# PCI domain-containing protein (LOC100791893), Glycine max [I1KTD4]

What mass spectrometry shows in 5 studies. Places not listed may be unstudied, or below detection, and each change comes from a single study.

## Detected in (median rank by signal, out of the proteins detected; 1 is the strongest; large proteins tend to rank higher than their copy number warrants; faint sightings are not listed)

• alternative protein food; rank 480 of 4300 (1 study)
• tofu; rank 580 of 1300 (1 study)
• miso (microbial community with Glycine max); rank 570 of 1200 (1 study)
• radicle; rank 2100 of 3100 (1 study)
• leaf; rank 2800 of 4500 (2 studies, 880 to 4800)